Protein abundance in Caldalkalibacillus thermarum TA2.A1 cells from oxygen-limited chemostat cultures (1 to 364 of 1457)

Caldalkalibacillus thermarum TA2.A1 is a thermophilic, alkaliphilic bacterium with a highly branched respiratory chain, including two kinds of NADH dehydrogenase and several terminal oxidases. It was grown in continuous chemostat culture while the oxygen in the inlet gas was varied between 0.25% and 4.2%, and whole cells were lysed and analysed by label-free shotgun proteomics. This page ranks proteins by abundance across the cultures taken together.

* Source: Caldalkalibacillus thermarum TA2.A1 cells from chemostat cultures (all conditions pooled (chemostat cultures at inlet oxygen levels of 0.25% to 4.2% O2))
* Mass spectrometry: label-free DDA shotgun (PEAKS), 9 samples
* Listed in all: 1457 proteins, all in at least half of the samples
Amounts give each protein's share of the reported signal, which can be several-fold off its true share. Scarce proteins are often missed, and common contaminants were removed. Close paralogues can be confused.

* QZT34418.1 – elongation factor Tu  5%
* QZT34590.1 – chaperonin GroEL  3.5%
* QZT32481.1 – dioxygenase  3.5%
* QZT34248.1 – alanine dehydrogenase  2.7%
* QZT33886.1 – ArsJ-associated glyceraldehyde-3-phosphate dehydrogenase  2.2%
* QZT34589.1 – co-chaperone GroES  1.5%
* QZT33192.1 – FAD-dependent oxidoreductase  1.4%
* QZT34770.1 – NADP-dependent isocitrate dehydrogenase  1.4%
* QZT33601.1 – thioredoxin  1.3%
* QZT33335.1 – superoxide dismutase  1.1%
* QZT33807.1 – L-glutamate gamma-semialdehyde dehydrogenase  1.1%
* QZT33081.1 – peroxiredoxin  1.1%
* QZT34194.1 – class II fructose-1 6-bisphosphate aldolase  1%
* QZT34166.1 – F0F1 ATP synthase subunit beta  0.94%
* QZT34645.1 – ferritin-like domain-containing protein  0.88%
* QZT34356.1 – HU family DNA-binding protein  0.88%
* QZT34612.1 – adenylosuccinate lyase  0.86%
* QZT33885.1 – phosphoglycerate kinase  0.85%
* QZT33835.1 – precorrin-8X methylmutase  0.84%
* QZT33194.1 – electron transfer flavoprotein subunit beta/FixA family protein  0.79%
* QZT33193.1 – electron transfer flavoprotein subunit alpha/FixB family protein  0.77%
* QZT34898.1 – aconitate hydratase AcnA  0.73%
* QZT34859.1 – glutathione ABC transporter substrate-binding protein  0.73%
* QZT33828.1 – nicotinate-nucleotide--dimethylbenzimidazole phosphoribosyltransferase  0.7%
* QZT34313.1 – pyridoxal 5'-phosphate synthase lyase subunit PdxS  0.69%
* QZT33344.1 – 2-oxo acid dehydrogenase subunit E2  0.67%
* QZT33882.1 – phosphopyruvate hydratase  0.66%
* QZT35232.1 – ABC transporter substrate-binding protein  0.64%
* QZT33382.1 – histidine triad nucleotide-binding protein  0.64%
* QZT32706.1 – HU family DNA-binding protein  0.61%
* QZT32699.1 – vitamin B12-dependent ribonucleotide reductase  0.61%
* QZT33343.1 – dihydrolipoyl dehydrogenase  0.59%
* QZT34168.1 – F0F1 ATP synthase subunit alpha  0.56%
* QZT33542.1 – trigger factor  0.55%
* QZT34390.1 – ATP-dependent protease ATP-binding subunit ClpC  0.54%
* QZT33026.1 – GTP-sensing pleiotropic transcriptional regulator CodY  0.51%
* QZT35337.1 – metal-dependent hydrolase  0.51%
* QZT33245.1 – DoxX family protein  0.5%
* QZT33345.1 – alpha-ketoacid dehydrogenase subunit beta  0.49%
* QZT33937.1 – ribosome-associated translation inhibitor RaiA  0.48%
* QZT33032.1 – succinate--CoA ligase subunit alpha  0.45%
* QZT33837.1 – precorrin-3B C(17)-methyltransferase  0.45%
* QZT33759.1 – Fe-S cluster assembly protein SufD  0.45%
* QZT32995.1 – translation elongation factor Ts  0.44%
* QZT35265.1 – AbrB/MazE/SpoVT family DNA-binding domain-containing protein  0.43%
* QZT33531.1 – glutamate-1-semialdehyde 2 1-aminomutase  0.4%
* QZT33378.1 – flotillin-like protein FloA  0.39%
* QZT34946.1 – citrate synthase  0.38%
* QZT33760.1 – Fe-S cluster assembly ATPase SufC  0.37%
* QZT34817.1 – thiol peroxidase  0.37%
* QZT35457.1 – bifunctional hydroxymethylpyrimidine kinase/phosphomethylpyrimidine kinase  0.36%
* QZT32890.1 – catalase/peroxidase HPI  0.35%
* QZT33636.1 – NAD(P)/FAD-dependent oxidoreductase  0.34%
* QZT32954.1 – 2-oxoacid:acceptor oxidoreductase subunit alpha  0.34%
* QZT33399.1 – molecular chaperone DnaK  0.34%
* QZT33208.1 – pyruvate synthase  0.33%
* QZT33628.1 – transketolase  0.33%
* QZT33836.1 – sirohydrochlorin chelatase  0.32%
* QZT33830.1 – cobyrinate a c-diamide synthase  0.32%
* QZT33191.1 – 4Fe-4S dicluster domain-containing protein  0.32%
* QZT35177.1 – bis-aminopropyl spermidine synthase family protein  0.32%
* QZT32673.1 – thiamine pyrophosphate-dependent dehydrogenase E1 component subunit alpha  0.31%
* QZT35420.1 – recombinase RecA  0.31%
* QZT32993.1 – ribosome recycling factor  0.31%
* QZT33033.1 – ADP-forming succinate--CoA ligase subunit beta  0.3%
* QZT33867.1 – FAD-dependent oxidoreductase  0.3%
* QZT34179.1 – serine hydroxymethyltransferase  0.3%
* QZT32601.1 – inorganic diphosphatase  0.3%
* QZT33833.1 – bifunctional cobalt-precorrin-7 (C(5))-methyltransferase/cobalt-precorrin-6B (C(15))-methyltransferase  0.29%
* QZT33346.1 – pyruvate dehydrogenase (acetyl-transferring) E1 component subunit alpha  0.29%
* QZT33595.1 – succinate dehydrogenase flavoprotein subunit  0.28%
* QZT33243.1 – Cys-tRNA(Pro) deacylase  0.28%
* QZT33813.1 – extracellular solute-binding protein  0.27%
* QZT34948.1 – malate dehydrogenase  0.27%
* QZT35495.1 – leucyl aminopeptidase  0.27%
* QZT33320.1 – aldehyde ferredoxin oxidoreductase family protein  0.26%
* QZT35480.1 – NAD(+) synthase  0.26%
* QZT35127.1 – YjcG family protein  0.26%
* QZT35312.1 – type I-B CRISPR-associated protein Cas7/Csh2  0.26%
* QZT34314.1 – pyridoxal 5'-phosphate synthase glutaminase subunit PdxT  0.26%
* QZT33805.1 – ABC transporter substrate-binding protein  0.25%
* QZT35103.1 – phosphate propanoyltransferase  0.25%
* QZT34095.1 – extracellular solute-binding protein  0.25%
* QZT32520.1 – ferredoxin  0.25%
* QZT34414.1 – DNA-directed RNA polymerase subunit beta'  0.24%
* QZT32971.1 – aspartate-semialdehyde dehydrogenase  0.24%
* QZT33207.1 – 2-oxoacid:acceptor oxidoreductase family protein  0.24%
* QZT34029.1 – methionine adenosyltransferase  0.24%
* QZT33735.1 – NifU family protein  0.23%
* QZT34337.1 – methionine--tRNA ligase  0.23%
* QZT32935.1 – RNA chaperone Hfq  0.23%
* QZT33756.1 – Fe-S cluster assembly protein SufB  0.22%
* QZT32625.1 – 30S ribosomal protein S1  0.22%
* QZT32617.1 – Glu/Leu/Phe/Val dehydrogenase  0.22%
* QZT34413.1 – DNA-directed RNA polymerase subunit beta  0.22%
* QZT33105.1 – cell division protein FtsZ  0.22%
* QZT34868.1 – guanylate kinase  0.21%
* QZT33190.1 – molybdenum cofactor guanylyltransferase  0.21%
* QZT34435.1 – 50S ribosomal protein L6  0.21%
* QZT33258.1 – SDR family oxidoreductase  0.21%
* QZT32674.1 – 2-oxo acid dehydrogenase subunit E2  0.21%
* QZT32953.1 – 2-oxoacid:ferredoxin oxidoreductase subunit beta  0.21%
* QZT33532.1 – porphobilinogen synthase  0.2%
* QZT33263.1 – pyruvate carboxylase  0.2%
* QZT33758.1 – cysteine desulfurase  0.2%
* QZT32672.1 – dihydrolipoyl dehydrogenase  0.2%
* QZT35416.1 – type I glutamate--ammonia ligase  0.2%
* QZT33839.1 – acyl-CoA dehydrogenase family protein  0.2%
* QZT33853.1 – heme-dependent peroxidase  0.2%
* QZT34654.1 – Asp-tRNA(Asn)/Glu-tRNA(Gln) amidotransferase subunit GatB  0.19%
* QZT35063.1 – 30S ribosomal protein S4  0.19%
* QZT32750.1 – pyridoxal phosphate-dependent aminotransferase  0.19%
* QZT35524.1 – precorrin-6A reductase  0.19%
* QZT32933.1 – YwhD family protein  0.19%
* QZT32713.1 – nucleoside-diphosphate kinase  0.18%
* QZT34619.1 – bifunctional phosphoribosylaminoimidazolecarboxamide formyltransferase/IMP cyclohydrolase  0.18%
* QZT33832.1 – precorrin-2 C(20)-methyltransferase  0.18%
* QZT32578.1 – thiaminase II  0.18%
* QZT34161.1 – NADH-quinone oxidoreductase subunit D  0.18%
* QZT34616.1 – phosphoribosylformylglycinamidine synthase subunit PurL  0.18%
* QZT35121.1 – enoyl-ACP reductase FabI  0.18%
* QZT33358.1 – Nif3-like dinuclear metal center hexameric protein  0.18%
* QZT32913.1 – sulfurtransferase TusA family protein  0.18%
* QZT32575.1 – peroxiredoxin  0.18%
* QZT32671.1 – Glu/Leu/Phe/Val dehydrogenase  0.17%
* QZT34610.1 – 5-(carboxyamino)imidazole ribonucleotide mutase  0.17%
* QZT32918.1 – pyridoxine/pyridoxal/pyridoxamine kinase  0.17%
* QZT34176.1 – acetyl-CoA C-acetyltransferase  0.17%
* QZT35054.1 – aminopeptidase  0.16%
* QZT34290.1 – tRNA uridine-5-carboxymethylaminomethyl(34) synthesis enzyme MnmG  0.16%
* QZT33812.1 – tryptophanase  0.16%
* QZT33316.1 – molybdopterin biosynthesis protein  0.16%
* QZT33883.1 – 2 3-bisphosphoglycerate-independent phosphoglycerate mutase  0.16%
* QZT34584.1 – polyamine aminopropyltransferase  0.16%
* QZT33141.1 – response regulator transcription factor  0.16%
* QZT34776.1 – dipeptidase  0.15%
* QZT33915.1 – SCO family protein  0.15%
* QZT35523.1 – cobalamin biosynthesis protein  0.15%
* QZT34432.1 – 50S ribosomal protein L5  0.15%
* QZT33269.1 – ornithine--oxo-acid transaminase  0.15%
* QZT35248.1 – fructose-6-phosphate aldolase  0.15%
* QZT34411.1 – 50S ribosomal protein L7/L12  0.15%
* QZT34423.1 – 50S ribosomal protein L2  0.15%
* QZT33848.1 – ferrochelatase  0.15%
* QZT34419.1 – 30S ribosomal protein S10  0.15%
* QZT34669.1 – fumarate hydratase  0.15%
* QZT32855.1 – 1 4-dihydroxy-2-naphthoyl-CoA synthase  0.15%
* QZT34947.1 – NADP-dependent isocitrate dehydrogenase  0.15%
* QZT33129.1 – N-acetyltransferase  0.14%
* QZT34908.1 – glucose-6-phosphate isomerase  0.14%
* QZT34441.1 – adenylate kinase  0.14%
* QZT34653.1 – Asp-tRNA(Asn)/Glu-tRNA(Gln) amidotransferase subunit GatA  0.14%
* QZT33080.1 – alkyl hydroperoxide reductase subunit F  0.14%
* QZT34348.1 – 50S ribosomal protein L25/general stress protein Ctc  0.14%
* QZT32955.1 – stage V sporulation protein SpoVS  0.14%
* QZT34310.1 – IMP dehydrogenase  0.14%
* QZT32775.1 – bifunctional pyr operon transcriptional regulator/uracil phosphoribosyltransferase PyrR  0.14%
* QZT33635.1 – NAD(P)/FAD-dependent oxidoreductase  0.14%
* QZT35028.1 – copper chaperone CopZ  0.14%
* QZT34079.1 – carbohydrate kinase  0.14%
* QZT33175.1 – MBL fold metallo-hydrolase  0.14%
* QZT33094.1 – isoleucine--tRNA ligase  0.14%
* QZT34426.1 – 30S ribosomal protein S3  0.13%
* QZT34259.1 – adenylosuccinate synthase  0.13%
* QZT32911.1 – MBL fold metallo-hydrolase  0.13%
* QZT35380.1 – elongation factor P  0.13%
* QZT35443.1 – Crp/Fnr family transcriptional regulator  0.13%
* QZT34586.1 – cyclic pyranopterin monophosphate synthase MoaC  0.13%
* QZT34942.1 – pyruvate kinase  0.13%
* QZT33356.1 – 4-hydroxy-3-methylbut-2-enyl diphosphate reductase  0.13%
* QZT33282.1 – thiamine phosphate synthase  0.13%
* QZT32996.1 – 30S ribosomal protein S2  0.12%
* QZT34073.1 – gamma-glutamyltransferase family protein  0.12%
* QZT34367.1 – ATP-dependent zinc metalloprotease FtsH  0.12%
* QZT33122.1 – adenosylhomocysteinase  0.12%
* QZT32581.1 – UDP-N-acetylmuramoyl-tripeptide--D-alanyl-D-alanine ligase  0.12%
* QZT32934.1 – BrxA/BrxB family bacilliredoxin  0.12%
* QZT34769.1 – amidohydrolase  0.12%
* QZT33456.1 – transcription elongation factor GreA  0.12%
* QZT32528.1 – cysteine synthase A  0.12%
* QZT32988.1 – proline--tRNA ligase  0.12%
* QZT35102.1 – acetate kinase  0.12%
* QZT34753.1 – TIGR02556 family CRISPR-associated protein  0.12%
* QZT34315.1 – serine--tRNA ligase  0.12%
* QZT34491.1 – arginase  0.11%
* QZT33818.1 – adenosylmethionine--8-amino-7-oxononanoate transaminase  0.11%
* QZT33831.1 – precorrin-4 C(11)-methyltransferase  0.11%
* QZT32696.1 – aminomethyl-transferring glycine dehydrogenase subunit GcvPB  0.11%
* QZT33599.1 – aspartate kinase  0.11%
* QZT35459.1 – thiazole synthase  0.11%
* QZT34587.1 – MogA/MoaB family molybdenum cofactor biosynthesis protein  0.11%
* QZT33733.1 – bifunctional cystathionine gamma-lyase/homocysteine desulfhydrase  0.11%
* QZT34456.1 – P-loop NTPase  0.11%
* QZT34454.1 – 30S ribosomal protein S9  0.11%
* QZT35059.1 – catabolite control protein A  0.11%
* QZT34536.1 – glutamate-5-semialdehyde dehydrogenase  0.11%
* QZT35462.1 – phosphate/phosphite/phosphonate ABC transporter substrate-binding protein  0.11%
* QZT34448.1 – DNA-directed RNA polymerase subunit alpha  0.11%
* QZT33106.1 – cell division protein FtsA  0.11%
* QZT33336.1 – ribonuclease J  0.1%
* QZT33884.1 – triose-phosphate isomerase  0.1%
* QZT34695.1 – SDR family oxidoreductase  0.1%
* QZT34379.1 – lysine--tRNA ligase  0.1%
* QZT35389.1 – aminomethyl-transferring glycine dehydrogenase subunit GcvPA  0.1%
* QZT34266.1 – 30S ribosomal protein S6  0.1%
* QZT33296.1 – sn-glycerol-3-phosphate ABC transporter ATP-binding protein UgpC  0.1%
* QZT34434.1 – 30S ribosomal protein S8  0.1%
* QZT34192.1 – class II fructose-bisphosphatase  0.099%
* QZT33091.1 – TAXI family TRAP transporter solute-binding subunit  0.099%
* QZT33527.1 – valine--tRNA ligase  0.099%
* QZT33521.1 – Flp pilus assembly complex ATPase component TadA  0.099%
* QZT32982.1 – translation initiation factor IF-2  0.098%
* QZT34939.1 – NAD-dependent malic enzyme  0.098%
* QZT35060.1 – 5'-methylthioadenosine/adenosylhomocysteine nucleosidase  0.098%
* QZT34407.1 – transcription termination/antitermination protein NusG  0.097%
* QZT35373.1 – 2 3 4 5-tetrahydropyridine-2 6-dicarboxylate N-acetyltransferase  0.097%
* QZT32863.1 – low molecular weight phosphotyrosine protein phosphatase  0.096%
* QZT34792.1 – acryloyl-CoA reductase  0.096%
* QZT34424.1 – 30S ribosomal protein S19  0.095%
* QZT33178.1 – pyridoxamine 5'-phosphate oxidase family protein  0.095%
* QZT33827.1 – hypothetical protein HUR95_16735  0.094%
* QZT35272.1 – glutamate--tRNA ligase  0.094%
* QZT33185.1 – DUF1054 domain-containing protein  0.093%
* QZT35256.1 – thioredoxin-dependent thiol peroxidase  0.093%
* QZT32735.1 – 4-hydroxy-tetrahydrodipicolinate reductase  0.092%
* QZT34542.1 – NAD(P)H:quinone oxidoreductase  0.092%
* QZT34493.1 – phosphoglucosamine mutase  0.092%
* QZT33594.1 – succinate dehydrogenase iron-sulfur subunit  0.091%
* QZT33842.1 – catalase/peroxidase HPI  0.091%
* QZT32865.1 – (S)-benzoin forming benzil reductase  0.09%
* QZT33206.1 – DUF2249 domain-containing protein  0.09%
* QZT34741.1 – type I-B CRISPR-associated protein Cas7/Cst2/DevR  0.089%
* QZT35394.1 – flavodoxin-dependent (E)-4-hydroxy-3-methylbut-2-enyl-diphosphate synthase  0.089%
* QZT33163.1 – pyrimidine-nucleoside phosphorylase  0.089%
* QZT34399.1 – cysteine--tRNA ligase  0.089%
* QZT33274.1 – cold-shock protein  0.089%
* QZT32969.1 – ribonuclease J  0.088%
* QZT32651.1 – acetyl-CoA carboxylase biotin carboxylase subunit  0.088%
* QZT33841.1 – 3-hydroxyacyl-CoA dehydrogenase  0.087%
* QZT34050.1 – phosphocholine cytidylyltransferase family protein  0.087%
* QZT35105.1 – molybdenum cofactor biosynthesis protein MoaB  0.086%
* QZT34989.1 – phosphate/phosphite/phosphonate ABC transporter substrate-binding protein  0.086%
* QZT32537.1 – YtoQ family protein  0.086%
* QZT35267.1 – RidA family protein  0.085%
* QZT35363.1 – helicase-exonuclease AddAB subunit AddB  0.085%
* QZT35335.1 – copper chaperone CopZ  0.085%
* QZT32976.1 – polyribonucleotide nucleotidyltransferase  0.085%
* QZT34408.1 – 50S ribosomal protein L11  0.084%
* QZT33143.1 – cytochrome c biogenesis protein ResB  0.084%
* QZT34843.1 – molybdopterin-dependent oxidoreductase  0.084%
* QZT35469.1 – kinase/pyrophosphorylase  0.083%
* QZT34437.1 – 30S ribosomal protein S5  0.083%
* QZT33205.1 – TIGR04053 family radical SAM/SPASM domain-containing protein  0.081%
* QZT33757.1 – SUF system NifU family Fe-S cluster assembly protein  0.081%
* QZT34024.1 – DegV family protein  0.08%
* QZT35421.1 – 4-hydroxy-tetrahydrodipicolinate synthase  0.08%
* QZT33512.1 – rod shape-determining protein  0.08%
* QZT32795.1 – guanylate kinase  0.08%
* QZT35527.1 – thioredoxin family protein  0.08%
* QZT34611.1 – 5-(carboxyamino)imidazole ribonucleotide synthase  0.08%
* QZT33452.1 – b(o/a)3-type cytochrome-c oxidase subunit 1  0.079%
* QZT34246.1 – NADP-dependent phosphogluconate dehydrogenase  0.079%
* QZT33103.1 – arginine--tRNA ligase  0.079%
* QZT33534.1 – hydroxymethylbilane synthase  0.078%
* QZT34347.1 – ribose-phosphate diphosphokinase  0.078%
* QZT35477.1 – tRNA 2-thiouridine(34) synthase MnmA  0.077%
* QZT34417.1 – 30S ribosomal protein S7  0.077%
* QZT34177.1 – UDP-N-acetylglucosamine 2-epimerase (non-hydrolyzing)  0.077%
* QZT33854.1 – KamA family radical SAM protein  0.076%
* QZT32777.1 – dihydroorotase  0.076%
* QZT34643.1 – aliphatic sulfonate ABC transporter substrate-binding protein  0.075%
* QZT34889.1 – 2-oxoglutarate dehydrogenase complex dihydrolipoyllysine-residue succinyltransferase  0.075%
* QZT33793.1 – electron transfer flavoprotein subunit beta/FixA family protein  0.075%
* QZT34323.1 – YbaB/EbfC family nucleoid-associated protein  0.075%
* QZT33201.1 – hypothetical protein HUR95_12975  0.075%
* QZT33317.1 – molybdopterin molybdotransferase MoeA  0.074%
* QZT34165.1 – F0F1 ATP synthase subunit epsilon  0.074%
* QZT33285.1 – oxygen-insensitive NADPH nitroreductase  0.074%
* QZT34389.1 – protein arginine kinase  0.073%
* QZT34613.1 – phosphoribosylaminoimidazolesuccinocarboxamide synthase  0.073%
* QZT34409.1 – 50S ribosomal protein L1  0.073%
* QZT32588.1 – preQ(1) synthase  0.073%
* QZT32695.1 – glycine cleavage system aminomethyltransferase GcvT  0.073%
* QZT35158.1 – helicase-exonuclease AddAB subunit AddA  0.071%
* QZT35458.1 – glycine oxidase ThiO  0.071%
* QZT34076.1 – LacI family DNA-binding transcriptional regulator  0.07%
* QZT34162.1 – NADH-quinone oxidoreductase subunit C  0.07%
* QZT34701.1 – alpha-glucosidase  0.069%
* QZT32914.1 – sulfurtransferase TusA family protein  0.068%
* QZT34600.1 – glutamine-hydrolyzing GMP synthase  0.067%
* QZT33150.1 – 6 7-dimethyl-8-ribityllumazine synthase  0.067%
* QZT34178.1 – uracil phosphoribosyltransferase  0.066%
* QZT34167.1 – F0F1 ATP synthase subunit gamma  0.066%
* QZT35467.1 – zinc-binding dehydrogenase  0.066%
* QZT34682.1 – D-glycerate dehydrogenase  0.065%
* QZT32907.1 – MBL fold metallo-hydrolase  0.065%
* QZT34299.1 – DNA polymerase III subunit beta  0.065%
* QZT32659.1 – 1-deoxy-D-xylulose-5-phosphate synthase  0.065%
* QZT34428.1 – 50S ribosomal protein L29  0.065%
* QZT34145.1 – rod shape-determining protein  0.065%
* QZT33829.1 – cobyric acid synthase  0.064%
* QZT35056.1 – YtxH domain-containing protein  0.064%
* QZT32813.1 – ACP S-malonyltransferase  0.064%
* QZT32580.1 – D-alanine--D-alanine ligase  0.064%
* QZT32751.1 – asparagine--tRNA ligase  0.063%
* QZT34632.1 – flagellin  0.063%
* QZT32816.1 – beta-ketoacyl-ACP synthase II  0.063%
* QZT33311.1 – molybdopterin molybdotransferase MoeA  0.063%
* QZT33151.1 – bifunctional 3 4-dihydroxy-2-butanone-4-phosphate synthase/GTP cyclohydrolase II  0.062%
* QZT33463.1 – alanine--tRNA ligase  0.062%
* QZT33347.1 – esterase family protein  0.062%
* QZT34163.1 – NADH-quinone oxidoreductase subunit B  0.062%
* QZT32942.1 – YlbF family regulator  0.062%
* QZT34620.1 – phosphoribosylamine--glycine ligase  0.06%
* QZT33518.1 – prepilin-type N-terminal cleavage/methylation domain-containing protein  0.06%
* QZT33520.1 – type IV pilus twitching motility protein PilT  0.06%
* QZT33847.1 – uroporphyrinogen decarboxylase  0.06%
* QZT32901.1 – peroxiredoxin  0.06%
* QZT35452.1 – Asp23/Gls24 family envelope stress response protein  0.06%
* QZT33267.1 – hypothetical protein HUR95_13355  0.059%
* QZT33196.1 – acetoin utilization AcuB family protein  0.059%
* QZT33308.1 – ThiF family adenylyltransferase  0.059%
* QZT33794.1 – glycine cleavage system protein GcvH  0.059%
* QZT33540.1 – ATP-dependent protease ATP-binding subunit ClpX  0.058%
* QZT34140.1 – 3-hydroxyacyl-ACP dehydratase FabZ  0.058%
* QZT33165.1 – purine-nucleoside phosphorylase  0.057%
* QZT33547.1 – homocysteine synthase  0.057%
* QZT34385.1 – quinolinate synthase NadA  0.057%
* QZT34447.1 – 30S ribosomal protein S11  0.057%
* QZT33152.1 – riboflavin synthase  0.057%
* QZT33611.1 – helix-turn-helix transcriptional regulator  0.056%
* QZT34828.1 – NAD(P)-dependent oxidoreductase  0.056%
* QZT33436.1 – type I glutamate--ammonia ligase  0.055%
* QZT33472.1 – aspartate--tRNA ligase  0.055%
* QZT35402.1 – conserved virulence factor C family protein  0.055%
* QZT34992.1 – phenylalanine--tRNA ligase subunit beta  0.055%
* QZT33414.1 – leucine--tRNA ligase  0.054%
* QZT33369.1  0.054%
* QZT32960.1 – DUF4115 domain-containing protein  0.053%
* QZT34976.1 – threonine--tRNA ligase  0.053%
* QZT35062.1 – tyrosine--tRNA ligase  0.053%
* QZT34349.1 – aminoacyl-tRNA hydrolase  0.053%
* QZT33741.1 – lipoyl synthase  0.052%
* QZT33638.1 – diaminopimelate epimerase  0.052%
* QZT32745.1 – amidohydrolase  0.052%
* QZT33503.1 – 50S ribosomal protein L21  0.051%
* QZT35382.1 – acetyl-CoA carboxylase biotin carboxyl carrier protein  0.051%
* QZT32814.1 – 3-oxoacyl-[acyl-carrier-protein] reductase  0.051%
* QZT33116.1 – UDP-N-acetylmuramoyl-L-alanyl-D-glutamate--2 6-diaminopimelate ligase  0.051%
* QZT34370.1 – cysteine synthase A  0.051%
* QZT33164.1 – purine-nucleoside phosphorylase  0.05%
* QZT33166.1 – phosphopentomutase  0.05%
* QZT33840.1 – acetyl-CoA C-acetyltransferase  0.05%
* QZT33380.1 – GatB/YqeY domain-containing protein  0.049%
* QZT34257.1 – inositol-3-phosphate synthase  0.049%
* QZT33257.1 – YugN-like family protein  0.048%
* QZT32698.1 – D-amino-acid transaminase  0.048%
* QZT35525.1 – protoporphyrinogen oxidase  0.048%
* QZT33098.1 – YggS family pyridoxal phosphate-dependent enzyme  0.048%
* QZT32846.1 – type 1 glutamine amidotransferase  0.048%
* QZT34421.1 – 50S ribosomal protein L4  0.048%
* QZT32642.1 – Xaa-Pro peptidase family protein  0.047%
* QZT32729.1 – ubiquinol-cytochrome c reductase iron-sulfur subunit  0.047%
* QZT33469.1 – Rrf2 family transcriptional regulator  0.047%

The most abundant proteins are the familiar bacterial core of translation elongation factors, the GroEL/GroES chaperonin, glycolytic enzymes and ATP synthase subunits, alongside a strong set of oxidative-stress defences (superoxide dismutase, peroxiredoxin, thioredoxin, thiol peroxidase). Several vitamin B12 biosynthesis enzymes (precorrin-8X methylmutase, precorrin-3B C17-methyltransferase, the dimethylbenzimidazole phosphoribosyltransferase) rank unusually high, matching the abundant B12-dependent ribonucleotide reductase. Alanine dehydrogenase is also among the top proteins. Values are each protein's share of the total measured intensity, not absolute amounts.